# Lipid changes in human tongue squamous cell carcinoma compared with contralateral healthy tongue

Oral squamous cell carcinoma of the tongue was sampled before surgical excision, alongside healthy tissue from the opposite side of the same patient's tongue. None of the tumours had been treated. Lipids were extracted and quantified class by class by shotgun mass spectrometry with internal standards.

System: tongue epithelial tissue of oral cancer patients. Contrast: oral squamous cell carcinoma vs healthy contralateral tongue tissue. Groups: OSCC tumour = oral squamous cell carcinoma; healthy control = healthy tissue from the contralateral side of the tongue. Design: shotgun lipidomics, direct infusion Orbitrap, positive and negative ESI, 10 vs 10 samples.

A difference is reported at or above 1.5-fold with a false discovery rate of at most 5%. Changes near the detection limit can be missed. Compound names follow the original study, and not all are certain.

Of 715 compounds tested, 37 were higher and 7 lower in “OSCC tumour” than in “healthy control”.

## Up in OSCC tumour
  PE 16:0_20:5 — 4.9-fold, 5/5 agree, q=0.02
  PC O-16:0_22:4 — 3.8-fold, 10/10 agree, q=0.02
  PC 16:0_16:2 — 3.8-fold, 8/10 agree, q=0.05
  Cer 42:2;O2 — 3.6-fold, 10/10 agree, q=0.02
  Cer 40:2;O2 — 3.1-fold, 10/10 agree, q=0.02
  PC 18:1_22:4 — 3.1-fold, 10/10 agree, q=0.02
  PC 20:1_20:4 — 2.8-fold, 10/10 agree, q=0.02
  HexCer 34:1;O2 — 2.7-fold, 9/10 agree, q=0.04
  HexCer 42:2;O2 — 2.7-fold, 10/10 agree, q=0.02
  PE 20:1_20:4 — 2.6-fold, 9/9 agree, q=0.02
  PE 18:1_22:4 — 2.6-fold, 10/10 agree, q=0.02
  PE 18:1_20:2 — 2.4-fold, 10/10 agree, q=0.04
  PC 16:0_16:0 — 2.4-fold, 10/10 agree, q=0.02
  PE 16:0_20:4 — 2.3-fold, 10/10 agree, q=0.02
  PE 16:0_16:0 — 2.3-fold, 10/10 agree, q=0.02
  PC 16:0_20:1 — 2.3-fold, 10/10 agree, q=0.02
  PE 16:0_22:5 — 2.3-fold, 10/10 agree, q=0.02
  PE 16:0_22:4 — 2.3-fold, 10/10 agree, q=0.02
  PI 16:0_22:4 — 2.3-fold, 10/10 agree, q=0.02
  PC 18:1_20:2 — 2.3-fold, 10/10 agree, q=0.03
  PC 18:2_20:2 — 2.2-fold, 9/10 agree, q=0.04
  PE 18:1_22:6 — 2.2-fold, 9/9 agree, q=0.02
  Cer 40:1;O2 — 2.2-fold, 9/10 agree, q=0.03
  Cer 32:1;O2 — 2.2-fold, 9/10 agree, q=0.03
  PC O-18:0/20:4 — 2.2-fold, 9/10 agree, q=0.04
  PC 14:0_16:0 — 2.2-fold, 10/10 agree, q=0.03
  PE 16:0_22:6 — 2.2-fold, 9/10 agree, q=0.04
  PC O-18:1_20:3 — 2.1-fold, 10/10 agree, q=0.03
  PC O-16:0_22:5 — 2.1-fold, 10/10 agree, q=0.04
  PI 18:1_22:4 — 2.1-fold, 10/10 agree, q=0.04
  PC 15:0_16:0 — 2.1-fold, 10/10 agree, q=0.02
  PC 16:1_20:4 — 2-fold, 9/10 agree, q=0.03
  PC 16:0_20:2 — 2-fold, 9/10 agree, q=0.04
  PC 18:0_20:1 — 1.9-fold, 9/9 agree, q=0.04
  PI 18:1_20:4 — 1.8-fold, 10/10 agree, q=0.03
  DG 16:0_20:4 — 1.7-fold, 10/10 agree, q=0.03
  Cer 42:1;O2 — 1.6-fold, 10/10 agree, q=0.04

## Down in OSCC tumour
  PS 18:1_24:0 — 3.5-fold, 10/10 agree, q=0.02
  CL 72:8 — 3.2-fold, 10/10 agree, q=0.02
  TG 48:1 — 3.1-fold, 10/10 agree, q=0.05
  PC O-16:1_18:2 — 2.6-fold, 10/10 agree, q=0.02
  PS 18:1_20:0 — 2.4-fold, 10/10 agree, q=0.02
  PS 18:1_22:0 — 2.3-fold, 10/10 agree, q=0.03
  PS 18:1_22:2 — 1.8-fold, 10/10 agree, q=0.04

Tumours show higher levels of several ceramides (Cer 42:2;O2, Cer 40:2;O2, Cer 40:1;O2) and hexosylceramides, and of PE and PC species carrying polyunsaturated chains such as 20:4, 22:4, 22:5 and 22:6. Among the species lower in tumour are tetralinoleoyl cardiolipin (CL 72:8) and a triglyceride. These two are typical of skeletal muscle mitochondria and fat, so their fall may partly reflect tumour displacing tongue muscle and adipose tissue rather than changes within cells.